**NMT1 (Glycylpeptide N-tetradecanoyltransferase 1), Arabidopsis thaliana**

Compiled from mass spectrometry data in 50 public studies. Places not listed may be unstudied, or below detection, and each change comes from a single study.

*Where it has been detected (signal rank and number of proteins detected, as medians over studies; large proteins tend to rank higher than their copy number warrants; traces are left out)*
• root: rank 540 of 6600 (5 studies, 360 to 1900)
• cell suspension culture: rank 730 of 4800 (1 study)
• leaf epidermis (Arabidopsis thaliana with Fusarium graminearum): rank 1100 of 3600 (1 study)
• seedling: rank 1200 of 4000 (17 studies, middle half 870 to 1400)
• shoot: rank 1400 of 5200 (4 studies, 830 to 1800)
• whole plant: rank 1500 of 4600 (5 studies, 310 to 3300)
• embryo: rank 960 of 1900 (1 study)
• mature pollen: rank 1400 of 3700 (1 study)
• cultured cells: rank 1500 of 3500 (3 studies, 1400 to 1600)
• rosette: rank 1400 of 3100 (4 studies, 750 to 1800)
• seedling (Arabidopsis thaliana with Actinacidiphila bryophytorum): rank 1200 of 2400 (1 study)
• leaf epidermis: rank 1600 of 3700 (1 study)
• leaf: rank 1500 of 2700 (8 studies, middle half 1200 to 1600)
• seed: rank 2500 of 7800 (1 study)
• seedling (Arabidopsis thaliana with Actinacidiphila cocklensis): rank 1500 of 2400 (1 study)

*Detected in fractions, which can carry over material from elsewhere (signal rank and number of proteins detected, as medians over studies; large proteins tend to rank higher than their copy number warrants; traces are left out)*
• cell suspension culture, soluble fraction: rank 820 of 6000 (1 study)

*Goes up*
• Arabidopsis thaliana suspension cell cultures | phosphate vs phosphate-starved | 1.6× (n=4)
• Arabidopsis thaliana suspension cell cultures | phosphate vs phosphite | 1.8× (n=4)
• shoots of 14-day-old Arabidopsis thaliana seedlings grown on MS Gelzan plates | proUBQ10::sfGFP-MfnG (OMY-producing) vs wild type | 1.9× (n=3)
• Arabidopsis thaliana Col-0 plants | nitrogen starvation vs control with nitrogen | 2.5× (n=4)
• Arabidopsis thaliana plants | nitrogen starvation vs control with nitrogen, in atg8 nine-gene mutant | 2× (n=4)

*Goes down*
• roots of 11-day-old Arabidopsis thaliana seedlings | 10 mM KNO3 vs 1 mM KNO3, in anac mutant | 1.5× (n=3)
• seeds of Arabidopsis thaliana Col-0 | 72 h vs 48 h after imbibition | 2.2× (n=3)
• 3-day-old Arabidopsis thaliana seedlings | bpg2 mutant with heterozygous uS10c deletion vs wild type | 1.5× (n=3)
• 6-day-old Arabidopsis thaliana Col-0 seedlings | lincomycin vs untreated, in Col-0 | 2× (n=3)
• 6-day-old Arabidopsis thaliana gun1-102 mutant seedlings | lincomycin vs untreated, in gun1-102 mutant | 2× (n=3)
• Arabidopsis thaliana Col-0 plants | carbon starvation vs control with carbon | 3.4× (n=4)
• Arabidopsis thaliana plants | carbon starvation vs control with carbon, in atg5 knockout | 2.4× (n=4)
• Arabidopsis thaliana plants | carbon starvation vs control with carbon, in atg7 knockout | 8.5× (n=4)

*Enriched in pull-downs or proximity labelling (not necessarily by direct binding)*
• streptavidin pull-downs from roots of Arabidopsis thaliana seedlings fed biotin | CASP1-TurboID vs cytosolic TurboID | 21× (n=3)
• streptavidin pull-downs from roots of Arabidopsis thaliana seedlings fed biotin | CASP1-TurboID vs plasma membrane TurboID (SYP122) | 16× (n=3)
• streptavidin pull-downs of biotinylated proteins from Arabidopsis thaliana seedlings | Turbo-FMT pull-down vs Turbo-YFP pull-down | 8× (n=2)